== Caenorhabditis elegans CELE_Y22D7AL.10, 10 kDa heat shock protein, mitochondrial [Q965Q1] ==

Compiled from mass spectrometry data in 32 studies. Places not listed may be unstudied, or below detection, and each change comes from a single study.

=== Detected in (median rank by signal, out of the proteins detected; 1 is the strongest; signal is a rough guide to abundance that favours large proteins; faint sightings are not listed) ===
- whole organism [#150 of 3800 (7 studies, 53 to 880)]
- adult worm [#140 of 2100 (1 study)]
- whole body [#220 of 4700 (7 studies, 180 to 340)]
- whole worm [#160 of 1400 (1 study)]
- larva [#250 of 3300 (1 study)]
- whole animal [#330 of 4300 (5 studies, 150 to 560)]
- dauer larva [#320 of 3100 (1 study)]
- gonad [#280 of 2500 (1 study)]
- intestine [#270 of 2100 (1 study)]
- L4 larva [#260 of 1700 (1 study)]
- embryo [#290 of 1900 (1 study)]
- germline [#200 of 720 (1 study)]
- young adult [#460 of 3000 (4 studies, 270 to 630)]

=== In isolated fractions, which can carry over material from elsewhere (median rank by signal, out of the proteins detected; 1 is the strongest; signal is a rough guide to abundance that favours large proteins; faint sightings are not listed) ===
- whole-animal lysate, soluble fraction [#260 of 4000 (1 study)]
- larva, soluble fraction [#190 of 790 (1 study)]
- whole animal, polysomes [#730 of 2900 (1 study)]

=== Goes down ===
- adult day 10 vs adult day 1, in single whole adult Caenorhabditis elegans worms: 2.9x (n=10)
- adult day 5 vs adult day 1, in single whole adult Caenorhabditis elegans worms: 2.4x (n=11)
- day 6 vs day 0, wild type, in insoluble protein aggregates from Caenorhabditis elegans: 1.7x (n=3)
- added Hsp16.2 vs no added chaperone, in insoluble fraction of lysate from non-synchronized hsp-17 deletion Caenorhabditis elegans heated at 37 °C: 2.4x (n=4)
- day 15 vs day 1 of adulthood, wild type, in whole adult C. elegans worms: 1.9x (n=4)
- tif-1A RNAi vs control RNAi at adult day 12, in whole adult Caenorhabditis elegans worms fed E. coli HT115: 1.5x (n=5)

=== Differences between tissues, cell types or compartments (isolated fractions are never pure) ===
- gonad vs intestine, in Caenorhabditis elegans: 1.8x lower (n=3)